== Polar metabolites and lipids in kidney of sedentary adult female F344 rats ==

Kidneys were taken from adult female Fischer 344 rats that served as sedentary controls in an eight-week treadmill endurance training study; the controls were placed on a stationary treadmill on the same schedule as the trained animals. Tissue was extracted in an acidified water, acetonitrile and methanol mixture and analysed by hydrophilic interaction chromatography with positive-mode mass spectrometry, which favours amino acids, choline compounds, acylcarnitines and polar lipids.

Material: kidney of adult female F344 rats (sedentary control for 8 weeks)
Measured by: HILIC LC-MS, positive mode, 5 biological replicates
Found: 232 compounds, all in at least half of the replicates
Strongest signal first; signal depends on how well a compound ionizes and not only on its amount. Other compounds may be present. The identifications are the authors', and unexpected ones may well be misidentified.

rank,molecule
1,Phosphocholine
2,Leucine
3,Isoleucine
4,Valine
5,Glycerophosphocholine
6,SDMA
7,Phenylalanine
8,SM 34:1;O2
9,Betaine
10,PC 36:2
11,Carnitine
12,CAR 2:0
13,PE 38:4
14,Tyrosine
15,ADMA
16,Tryptophan
17,DMGV
18,PE 36:4
19,Pantothenic acid
20,LPC 16:0
21,Taurine
22,beta-Alanine
23,Choline
24,PE P-36:5
25,PE P-38:5
26,PC O-36:5
27,SM 40:1;O2
28,PE P-38:6
29,LPC 18:0
30,SM 34:2;O2
31,GABA
32,PC O-38:6
33,PC 30:0
34,Adenosine
35,Nicotinamide
36,CAR 4:0
37,Inosine
38,2-Aminoisobutyric acid
39,PC 34:3
40,PE 38:6
41,PE 34:2
42,Arginine
43,PE 36:2
44,Creatine
45,PE P-38:7
46,Proline betaine
47,PE P-36:3
48,PE 34:0
49,SM with a 18:0 acyl chain
50,CAR 16:0
51,Phytosphingosine
52,Tyramine
53,Cer 18:1;O2/24:1
54,Gamma-butyrobetaine
55,Glutamine
56,PC P-38:7
57,Cystine
58,LPC 18:2
59,Biliverdin
60,Histidine
61,Xanthine
62,Sphingosine
63,Glutamic acid
64,Lysine
65,Proline
66,Thiamine
67,PE P-40:7
68,CAR 18:1
69,CAR 3:0
70,CAR 5:0
71,SM with a 18:1 acyl chain
72,LPC 20:4
73,5'-Methylthioadenosine
74,LPE 18:0
75,Pantothenol
76,CAR 18:0
77,LPE 20:4
78,Cytidine
79,Creatinine
80,CAR 14:0
81,LPC 18:1
82,PC 32:2
83,CAR 20:4
84,CAR 18:2
85,Trigonelline
86,3-Methylhistidine
87,SM 38:1;O2
88,Glycocholic acid
89,PE 40:6
90,N-Acetylserotonin
91,LPE 16:0
92,Cer 18:1;O2/16:0
93,PC O-34:3
94,NMMA
95,PE P-34:2
96,N1-Acetylspermidine
97,Deoxycytidine
98,1-Methylnicotinamide
99,Phenylacetylglycine
100,Glutathione
101,"N6,N6,N6-Trimethyllysine"
102,LPC 18:3
103,Methionine sulfoxide
104,LPC P-16:1
105,PE P-34:3
106,CAR 14:1
107,Guanosine
108,PC 34:4
109,Pro-Gly
110,LPE 18:1
111,Hippuric acid
112,2'-O-Methyladenosine
113,Aspartic acid
114,CAR 20:0
115,LPE 20:0
116,"N2,N2-Dimethylguanosine"
117,Histamine
118,CAR 12:0
119,Methionine
120,Xanthosine
121,N4-Acetylcytidine
122,LPC 22:6
123,S-Adenosylmethionine
124,CAR 4:0;OH
125,CAR 26:0
126,Alanine
127,5-Methylcytosine
128,Sphinganine
129,CAR 6:0
130,Glycine
131,5-Methylcytidine
132,Imidazolepropionic acid
133,4-Pyridoxic acid
134,3-Guanidinopropionic acid
135,Allantoin
136,Guanidoacetic acid
137,CAR 8:0
138,PS P-36:2
139,S-Adenosylhomocysteine
140,LPC 16:1
141,LPC 24:0
142,CAR 16:0;OH
143,4-Aminohippuric acid
144,Ornithine
145,Hypotaurine
146,CAR 14:2
147,N-Acetylornithine
148,Homoarginine
149,Urocanic acid
150,CAR 10:0
151,CAR 18:1;OH
152,Citrulline
153,Asparagine
154,4-Guanidinobutanoic acid
155,4-Acetamidobutanoic acid
156,N6-Acetyllysine
157,LPC 20:3
158,Linoleoyl ethanolamide
159,Threonine
160,LPC P-18:1
161,CAR 7:0
162,LPE 22:6
163,SM with a 14:0 acyl chain
164,Hydroxyproline
165,7-Methylguanine
166,N-Acetylleucine
167,N1-Methyl-2-pyridone-5-carboxamide
168,LPE 18:3
169,LPC 14:0
170,Dimethylglycine
171,Pipecolic acid
172,N-Carbamoyl-beta-alanine
173,Putrescine
174,21-Deoxycortisol
175,CAR 12:1
176,CAR 5:1
177,LPC 22:5
178,1-Methyladenosine
179,Uric acid
180,Phenylacetylglutamine
181,1-Methylhistamine
182,LPE 18:2
183,Methylimidazoleacetic acid
184,N-Acetylcysteine
185,LPC 20:5
186,N-Acetylgalactosamine
187,Acetylcholine
188,Leu-Gly
189,Cinnamoylglycine
190,CAR DC 3:0;Me
191,5-Hydroxytryptophol
192,Serine
193,Alloisoleucine
194,N-alpha-Acetylarginine
195,Ala-Ala
196,CAR 5:0;DC
197,Serotonin
198,Pseudouridine
199,CAR 3:0;DC
200,C-Glycosyltryptophan
201,N-Methylproline
202,Biotin
203,N6-Methyllysine
204,LPC 22:4
205,Kynurenic acid
206,Pterin
207,N-Acetylhistamine
208,LPC 20:1
209,Deoxyadenosine
210,Homocitrulline
211,Biopterin
212,N-Acetylglutamine
213,Pyridoxamine
214,Anserine
215,Acisoga
216,Arachidoyl ethanolamide
217,Imidazoleacetic acid
218,N-Acetylputrescine
219,N-Lauroylglycine
220,N-Acetylhistidine
221,1-Methylguanosine
222,Tryptamine
223,Glutamyl-lysine
224,Cortisol
225,Methylguanidine
226,N-Acetyltryptophan
227,1-Methylguanine
228,"N6,N6-Dimethyllysine"
229,2'-Deoxyuridine
230,3-Methoxytyramine
231,Cadaverine
232,N-Acetylmethionine

Glycerophosphocholine and betaine, two organic osmolytes that renal medullary cells accumulate to withstand high urea and salt, rank among the strongest signals alongside phosphocholine and the branched-chain amino acids. Methylated arginines (SDMA, ADMA) and DMGV, which are handled by the kidney, are also prominent. Signal in positive-mode electrospray depends heavily on how readily each compound ionizes, so readily charged choline species can dominate without being the most abundant by amount.